Fecal polar metabolites in germ-free mice colonized with Escherichia coli versus germ-free mice

Feces of adult germ-free C57BL/6 mice colonized by gavage with Escherichia coli were compared with feces of uncolonized germ-free mice by capillary electrophoresis time-of-flight mass spectrometry. E. coli carries amino acid decarboxylases that turn lysine, arginine and ornithine into polyamines.

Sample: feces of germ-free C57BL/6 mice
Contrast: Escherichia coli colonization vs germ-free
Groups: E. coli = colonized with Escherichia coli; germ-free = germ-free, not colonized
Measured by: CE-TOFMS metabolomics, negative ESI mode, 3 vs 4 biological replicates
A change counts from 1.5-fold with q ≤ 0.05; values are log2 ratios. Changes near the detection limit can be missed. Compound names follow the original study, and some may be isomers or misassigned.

Of 143 compounds compared, 29 were higher and 67 lower in “E. coli” than in “germ-free”.

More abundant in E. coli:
Cadaverine  +7.2
Agmatine  +3.7
Putrescine  +3.5
N1,N8-Diacetylspermidine  +2.5
N-Acetylputrescine  +2.4
DOPA  +2.3
N-Acetylglucosylamine  +2.3
gamma-Butyrobetaine  +2.3
Glu-Glu  +2.2
N8-Acetylspermidine  +2.1
1-Amino-2-propanol  +1.9
Choline  +1.8
Ala-Ala  +1.8
Glutathione disulfide  +1.7
Tyrosine  +1.7
3-Methylguanine  +1.6
Phenylalanine  +1.5
Histidine  +1.5
Isoleucine  +1.4
Valine  +1.4
Methionine  +1.3
Leucine  +1.2
Imidazolelactic acid  +1.2
5-Aminopentanoic acid  +1.2
Pyridoxamine  +1.0
N6-Acetyllysine  +1.0
Serotonin  +0.8

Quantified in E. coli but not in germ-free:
Cysteine-glutathione disulfide  3/3 replicates
Homocystine  3/3 replicates

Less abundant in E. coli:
Deoxycytidine  -6.1
Threonine  -4.9
Guanosine  -4.8
Serine  -4.6
Asparagine  -4.5
Trigonelline  -4.5
Guanidoacetic acid  -4.4
Tryptophan  -4.3
Cytidine  -4.3
Trimethylamine N-oxide  -4.3
Ectoine  -4.1
Deoxyguanosine  -3.9
1-Methylhistamine  -3.8
Hypoxanthine  -3.8
Cystine  -3.4
Carnitine  -3.3
N-Acetylvaline  -3.0
1-Methyladenosine  -3.0
Xanthosine  -2.9
Proline betaine  -2.9
3-Aminoisobutyric acid  -2.8
Inosine  -2.7
Glucosamine  -2.7
N-Acetylglucosamine  -2.5
Imidazoleacetic acid  -2.4
1-Methylnicotinamide  -2.3
Methylguanidine  -2.3
Pipecolic acid  -2.3
Cyclohexylamine  -2.3
Taurine  -2.3
Allantoin  -2.3
CAR 2:0  -2.2
SDMA  -2.2
Guanidinosuccinic acid  -2.2
1-Aminocyclopropanecarboxylic acid  -2.1
Nicotinamide  -2.1
Dimethylglycine  -2.1
2-Aminoadipic acid  -1.9
Thiamine  -1.8
5-Aminolevulinic acid  -1.7
Creatinine  -1.6
Creatine  -1.6
Hypotaurine  -1.6
Cytosine  -1.5
ADMA  -1.5
Guanine  -1.5
Saccharopine  -1.5
Uridine  -1.4
Lysine  -1.3
7-Methylguanine  -1.3
Gly-Leu  -1.2
Methionine sulfoxide  -1.1
Ornithine  -1.1
Argininosuccinic acid  -1.1
Thymidine  -1.1
beta-Alanine  -1.1
Riboflavin  -1.0
5-Methyl-2'-deoxycytidine  -0.9
Ophthalmic acid  -0.9
Carnosine  -0.8
5-Hydroxyindoleacetic acid  -0.8
Tyramine  -0.8
Pyridoxal  -0.7
Norepinephrine  -0.7
3-Methylhistidine  -0.6

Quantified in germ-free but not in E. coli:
2'-Deoxyinosine  4/4 replicates
Xanthine  4/4 replicates

Cadaverine rises about 150-fold, with agmatine and putrescine also up, matching E. coli's lysine, arginine and ornithine decarboxylases. Nucleosides, threonine, serine and asparagine fall strongly. Trimethylamine N-oxide also decreases, in line with its reduction by E. coli.